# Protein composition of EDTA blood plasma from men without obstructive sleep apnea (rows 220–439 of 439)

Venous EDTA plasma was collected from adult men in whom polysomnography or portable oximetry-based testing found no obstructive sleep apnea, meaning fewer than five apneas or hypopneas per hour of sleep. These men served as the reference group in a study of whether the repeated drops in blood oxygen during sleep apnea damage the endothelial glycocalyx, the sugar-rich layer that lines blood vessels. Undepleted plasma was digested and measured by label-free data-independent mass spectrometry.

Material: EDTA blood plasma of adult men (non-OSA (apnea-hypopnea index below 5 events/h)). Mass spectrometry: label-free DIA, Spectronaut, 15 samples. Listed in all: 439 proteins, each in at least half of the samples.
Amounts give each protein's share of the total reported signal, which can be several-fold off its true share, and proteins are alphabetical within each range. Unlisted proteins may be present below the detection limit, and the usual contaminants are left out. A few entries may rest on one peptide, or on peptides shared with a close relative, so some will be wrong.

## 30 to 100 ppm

| Gene name | Protein id | Name |
| --- | --- | --- |
| F11 | P03951 | Coagulation factor XI |
| FCN2 | Q15485 | Ficolin-2 |
| HERC4 | Q5GLZ8 | Probable E3 ubiquitin-protein ligase HERC4 |
| IGHV1-45 | A0A0A0MS14 | Immunoglobulin heavy variable 1-45 |
| IGHV3-64 | A0A075B6Q5 | Immunoglobulin heavy variable 3-64 |
| IGKV1D-13/IGKV1-13 | A0A0B4J2D9 | Immunoglobulin kappa variable 1D-13 |
| MASP2 | O00187 | Mannan-binding lectin serine protease 2 |
| SELL | P14151 | L-selectin |

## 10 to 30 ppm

| Gene | Accession | Description |
| --- | --- | --- |
| ADIPOQ | Q15848 | Adiponectin |
| AP2B1 | P63010 | AP-2 complex subunit beta |
| APMAP | Q9HDC9 | Adipocyte plasma membrane-associated protein |
| ARHGAP4 | P98171 | Rho GTPase-activating protein 4 |
| CA1 | P00915 | Carbonic anhydrase 1 |
| CAMP | P49913 | Cathelicidin antimicrobial peptide |
| CD44 | P16070 | CD44 antigen |
| CFHR4 | Q92496 | Complement factor H-related protein 4 |
| CHST9 | Q7L1S5 | Carbohydrate sulfotransferase 9 |
| CNTN1 | Q12860 | Contactin-1 |
| COLEC10 | Q9Y6Z7 | Collectin-10 |
| COLEC11 | Q9BWP8 | Collectin-11 |
| CRISP3 | P54108 | Cysteine-rich secretory protein 3 |
| CST3 | P01034 | Cystatin-C |
| DDX42 | Q86XP3 | ATP-dependent RNA helicase DDX42 |
| DDX46 | Q7L014 | Probable ATP-dependent RNA helicase DDX46 |
| DEFA1/DEFA3 | P59665 | Neutrophil defensin 1 |
| EFEMP1 | Q12805 | EGF-containing fibulin-like extracellular matrix protein 1 |
| EXOC4 | Q96A65 | Exocyst complex component 4 |
| F7 | P08709 | Coagulation factor VII |
| FCGBP | Q9Y6R7 | IgGFc-binding protein |
| FCGR3A | P08637 | Low affinity immunoglobulin gamma Fc region receptor III-A |
| GP1BA | P07359 | Platelet glycoprotein Ib alpha chain |
| ICAM2 | P13598 | Intercellular adhesion molecule 2 |
| IGF2 | P01344 | Insulin-like growth factor 2 |
| IGHV1-3 | A0A0C4DH29 | Immunoglobulin heavy variable 1-3 |
| IGHV1-8 | P0DP01 | Immunoglobulin heavy variable 1-8 |
| IGHV2-5 | P01817 | Immunoglobulin heavy variable 2-5 |
| IGHV2-70 | P01814 | Immunoglobulin heavy variable 2-70 |
| IGHV2-70D | A0A0C4DH43 | Immunoglobulin heavy variable 2-70D |
| IGHV3-11 | P01762 | Immunoglobulin heavy variable 3-11 |
| IGHV3-16 | A0A0C4DH30 | Probable non-functional immunoglobulin heavy variable 3-16 |
| IGHV3-23 | P01764 | Immunoglobulin heavy variable 3-23 |
| IGHV3-38-3 | P0DTE1 | Probable non-functional immunoglobulin heavy variable 3-38-3 |
| IGHV3-48 | P01763 | Immunoglobulin heavy variable 3-48 |
| IGKV1-37/IGKV1D-37 | A0A075B6S9 | Probable non-functional immunoglobulinn kappa variable 1-37 |
| IGKV1D-16 | P01601 | Immunoglobulin kappa variable 1D-16 |
| IGKV1D-8 | A0A087WSZ0 | Immunoglobulin kappa variable 1D-8 |
| IGKV6-21 | A0A0C4DH24 | Immunoglobulin kappa variable 6-21 |
| IGLV1-36 | A0A0B4J1U3 | Immunoglobulin lambda variable 1-36 |
| IGLV2-23 | P01705 | Immunoglobulin lambda variable 2-23 |
| IGLV2-33 | A0A075B6J2 | Probable non-functional immunoglobulin lambda variable 2-33 |
| IGLV4-69 | A0A075B6H9 | Immunoglobulin lambda variable 4-69 |
| IGLV5-39 | A0A0G2JS06 | Immunoglobulin lambda variable 5-39 |
| IGLV5-45 | A0A087WSX0 | Immunoglobulin lambda variable 5-45 |
| IGLV7-46 | A0A075B6I9 | Immunoglobulin lambda variable 7-46 |
| KHSRP/FUBP1 | Q92945 | Far upstream element-binding protein 2 |
| LAMP2 | P13473 | Lysosome-associated membrane glycoprotein 2 |
| LCP1 | P13796 | Plastin-2 |
| LDHB | P07195 | L-lactate dehydrogenase B chain |
| LYVE1 | Q9Y5Y7 | Lymphatic vessel endothelial hyaluronic acid receptor 1 |
| LYZ | P61626 | Lysozyme C |
| MBL2 | P11226 | Mannose-binding protein C |
| MINPP1 | Q9UNW1 | Multiple inositol polyphosphate phosphatase 1 |
| OTUB1 | Q96FW1 | Ubiquitin thioesterase OTUB1 |
| PCYOX1 | Q9UHG3 | Prenylcysteine oxidase 1 |
| PDE4D | Q08499 | 3',5'-cyclic-AMP phosphodiesterase 4D |
| PF4 | P02776 | Platelet factor 4 |
| PI16 | Q6UXB8 | Peptidase inhibitor 16 |
| PON3 | Q15166 | Serum paraoxonase/lactonase 3 |
| PPBP | P02775 | Platelet basic protein |
| PRG4 | Q92954 | Proteoglycan 4 |
| PTGDS | P41222 | Prostaglandin-H2 D-isomerase |
| QSOX1 | O00391 | Sulfhydryl oxidase 1 |
| RBBP9 | O75884 | Serine hydrolase RBBP9 |
| SAA1 | P0DJI8 | Serum amyloid A-1 protein |
| SLIT1 | O75093 | Slit homolog 1 protein |
| SPARCL1 | Q14515 | SPARC-like protein 1 |
| TFRC | P02786 | Transferrin receptor protein 1 |
| THBS1 | P07996 | Thrombospondin-1 |
| VASN | Q6EMK4 | Vasorin |
| VWF | P04275 | von Willebrand factor |

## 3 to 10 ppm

| Symbol | Protein id | Description |
| --- | --- | --- |
| ADAMTS13 | Q76LX8 | A disintegrin and metalloproteinase with thrombospondin motifs 13 |
| ADAMTSL4 | Q6UY14 | ADAMTS-like protein 4 |
| AKAP9 | Q99996 | A-kinase anchor protein 9 |
| ALCAM | Q13740 | CD166 antigen |
| ALDOB | P05062 | Fructose-bisphosphate aldolase B |
| ANG | P03950 | Angiogenin |
| ANPEP | P15144 | Aminopeptidase N |
| ANTXR2 | P58335 | Anthrax toxin receptor 2 |
| AOC3 | Q16853 | Amine oxidase [copper-containing] 3 |
| APOA5 | Q6Q788 | Apolipoprotein A-V |
| B2M | P61769 | Beta-2-microglobulin |
| BLVRB | P30043 | Flavin reductase (NADPH) |
| C3orf85 | A0A1B0GTC6 | Uncharacterized protein C3orf85 |
| CD109 | Q6YHK3 | CD109 antigen |
| CDH1 | P12830 | Cadherin-1 |
| CDH13 | P55290 | Cadherin-13 |
| CETP | P11597 | Cholesteryl ester transfer protein |
| CFHR5 | Q9BXR6 | Complement factor H-related protein 5 |
| CHL1 | O00533 | Neural cell adhesion molecule L1-like protein |
| COMP | P49747 | Cartilage oligomeric matrix protein |
| CRP | P02741 | C-reactive protein |
| CRTAC1 | Q9NQ79 | Cartilage acidic protein 1 |
| CSF1R | P07333 | Macrophage colony-stimulating factor 1 receptor |
| CTBS | Q01459 | Di-N-acetylchitobiase |
| DBH | P09172 | Dopamine beta-hydroxylase |
| DPP4 | P27487 | Dipeptidyl peptidase 4 |
| EZR/MSN/RDX | P15311 | Ezrin |
| FBLN5 | Q9UBX5 | Fibulin-5 |
| FCGR3B | O75015 | Low affinity immunoglobulin gamma Fc region receptor III-B |
| GAPDH | P04406 | Glyceraldehyde-3-phosphate dehydrogenase |
| HSP90B1 | P14625 | Endoplasmin |
| HSPA5 | P11021 | Endoplasmic reticulum chaperone BiP |
| ICOSLG | O75144 | ICOS ligand |
| IGF1 | P05019 | Insulin-like growth factor 1 |
| IGFBP5 | P24593 | Insulin-like growth factor-binding protein 5 |
| IGFBP6 | P24592 | Insulin-like growth factor-binding protein 6 |
| IGHV3-20 | A0A0C4DH32 | Immunoglobulin heavy variable 3-20 |
| IGHV3-21 | A0A0B4J1V1 | Immunoglobulin heavy variable 3-21 |
| IGHV4-38-2 | P0DP08 | Immunoglobulin heavy variable 4-38-2 |
| IGHV8-51-1 | P0DTE2 | Probable non-functional immunoglobulin heavy variable 8-51-1 |
| IGLV3-1 | P01715 | Immunoglobulin lambda variable 3-1 |
| IGLV3-12 | A0A075B6K2 | Immunoglobulin lambda variable 3-12 |
| IGLV3-16 | A0A075B6K0 | Immunoglobulin lambda variable 3-16 |
| IGLV3-27 | P01718 | Immunoglobulin lambda variable 3-27 |
| IL1RAP | Q9NPH3 | Interleukin-1 receptor accessory protein |
| INHBC | P55103 | Inhibin beta C chain |
| KIAA1958 | Q8N8K9 | Uncharacterized protein KIAA1958 |
| LTF | P02788 | Lactotransferrin |
| MAN1A1 | P33908 | Mannosyl-oligosaccharide 1,2-alpha-mannosidase IA |
| MAN2A1 | Q16706 | Alpha-mannosidase 2 |
| MENT | Q9BUN1 | Protein MENT |
| MMRN2 | Q9H8L6 | Multimerin-2 |
| NRP1 | O14786 | Neuropilin-1 |
| OAF | Q86UD1 | Out at first protein homolog |
| OLFM1 | Q99784 | Noelin |
| PCOLCE | Q15113 | Procollagen C-endopeptidase enhancer 1 |
| PEPD | P12955 | Xaa-Pro dipeptidase |
| PFN1 | P07737 | Profilin-1 |
| PLA2G7 | Q13093 | Platelet-activating factor acetylhydrolase |
| PLXDC2 | Q6UX71 | Plexin domain-containing protein 2 |
| PRDX2 | P32119 | Peroxiredoxin-2 |
| PROCR | Q9UNN8 | Endothelial protein C receptor |
| PTPRG | P23470 | Receptor-type tyrosine-protein phosphatase gamma |
| PTPRJ | Q12913 | Receptor-type tyrosine-protein phosphatase eta |
| PVR | P15151 | Poliovirus receptor |
| PZP | P20742 | Pregnancy zone protein |
| RNASE4 | P34096 | Ribonuclease 4 |
| S100A8 | P05109 | Protein S100-A8 |
| S100A9 | P06702 | Protein S100-A9 |
| SLAMF9 | Q96A28 | SLAM family member 9 |
| SOD3 | P08294 | Extracellular superoxide dismutase [Cu-Zn] |
| SPP2 | Q13103 | Secreted phosphoprotein 24 |
| TNXB | P22105 | Tenascin-X |
| UBB/UBC/RPS27A/… | P0CG47 | Polyubiquitin-B |
| VNN1 | O95497 | Pantetheinase |
| WRAP73 | Q9P2S5 | WD repeat-containing protein WRAP73 |

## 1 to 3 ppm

| Gene | Accession | Name |
| --- | --- | --- |
| ALDOA | P04075 | Fructose-bisphosphate aldolase A |
| ASB16 | Q96NS5 | Ankyrin repeat and SOCS box protein 16 |
| B4GALT1 | P15291 | Beta-1,4-galactosyltransferase 1 |
| CAT | P04040 | Catalase |
| CCDC126 | Q96EE4 | Coiled-coil domain-containing protein 126 |
| CD163 | Q86VB7 | Scavenger receptor cysteine-rich type 1 protein M130 |
| COL18A1 | P39060 | Collagen alpha-1(XVIII) chain |
| COL1A1 | P02452 | Collagen alpha-1(I) chain |
| COL6A3 | P12111 | Collagen alpha-3(VI) chain |
| CPQ | Q9Y646 | Carboxypeptidase Q |
| EMILIN1 | Q9Y6C2 | EMILIN-1 |
| ENPP2 | Q13822 | Autotaxin |
| FAH | P16930 | Fumarylacetoacetase |
| FLNA | P21333 | Filamin-A |
| GLIPR2 | Q9H4G4 | Golgi-associated plant pathogenesis-related protein 1 |
| GRIP1 | Q9Y3R0 | Glutamate receptor-interacting protein 1 |
| GSTO1 | P78417 | Glutathione S-transferase omega-1 |
| H6PD | O95479 | GDH/6PGL endoplasmic bifunctional protein |
| HFM1 | A2PYH4 | Probable ATP-dependent DNA helicase HFM1 |
| HLA-A | P04439 | HLA class I histocompatibility antigen, A alpha chain |
| HSPG2 | P98160 | Basement membrane-specific heparan sulfate proteoglycan core protein |
| IGFBP4 | P22692 | Insulin-like growth factor-binding protein 4 |
| IGLV10-54 | A0A075B6I4 | Immunoglobulin lambda variable 10-54 |
| KRTDAP | P60985 | Keratinocyte differentiation-associated protein |
| LDHA | P00338 | L-lactate dehydrogenase A chain |
| LGALS3 | P17931 | Galectin-3 |
| MCAM | P43121 | Cell surface glycoprotein MUC18 |
| MGP | P08493 | Matrix Gla protein |
| MMP2 | P08253 | 72 kDa type IV collagenase |
| NCAM1 | P13591 | Neural cell adhesion molecule 1 |
| P4HB | P07237 | Protein disulfide-isomerase |
| PCSK9 | Q8NBP7 | Proprotein convertase subtilisin/kexin type 9 |
| PIGR | P01833 | Polymeric immunoglobulin receptor |
| PREX1 | Q8TCU6 | Phosphatidylinositol 3,4,5-trisphosphate-dependent Rac exchanger 1 protein |
| RAP1B/RAP1A | P61224 | Ras-related protein Rap-1b |
| RNASE1 | P07998 | Ribonuclease pancreatic |
| ROBO4 | Q8WZ75 | Roundabout homolog 4 |
| SLFN12 | Q8IYM2 | Ribonuclease SLFN12 |
| SNX4 | O95219 | Sorting nexin-4 |
| TAGLN2 | P37802 | Transgelin-2 |
| TFPI | P10646 | Tissue factor pathway inhibitor |
| THBS4 | P35443 | Thrombospondin-4 |
| TLN1 | Q9Y490 | Talin-1 |
| VCAM1 | P19320 | Vascular cell adhesion protein 1 |

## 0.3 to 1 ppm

| Gene name | Accession | Name |
| --- | --- | --- |
| BST1 | Q10588 | ADP-ribosyl cyclase/cyclic ADP-ribose hydrolase 2 |
| CD99 | P14209 | CD99 antigen |
| FAM110A | Q9BQ89 | Protein FAM110A |
| FARP1 | Q9Y4F1 | FERM, ARHGEF and pleckstrin domain-containing protein 1 |
| IGFBP2 | P18065 | Insulin-like growth factor-binding protein 2 |
| IGFBP7 | Q16270 | Insulin-like growth factor-binding protein 7 |
| IGLV4-60 | A0A075B6I1 | Immunoglobulin lambda variable 4-60 |
| IGLV5-52 | A0A0A0MRZ9 | Immunoglobulin lambda variable 5-52 |
| IL6ST | P40189 | Interleukin-6 receptor subunit beta |
| ITGA2 | P17301 | Integrin alpha-2 |
| LGALS1 | P09382 | Galectin-1 |
| MB | P02144 | Myoglobin |
| RARRES2 | Q99969 | Retinoic acid receptor responder protein 2 |
| S100A4 | P26447 | Protein S100-A4 |
| SLC3A2 | P08195 | Amino acid transporter heavy chain SLC3A2 |
| SLC4A1 | P02730 | Band 3 anion transport protein |
| TUBA1B/TUBA4A/TUBA1C/… | P68363 | Tubulin alpha-1B chain |

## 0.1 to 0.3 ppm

| Gene | Protein id | Name |
| --- | --- | --- |
| FGF2 | P09038 | Fibroblast growth factor 2 |
| PSMA1 | P25786 | Proteasome subunit alpha type-1 |
| TGOLN2 | O43493 | Trans-Golgi network integral membrane protein 2 |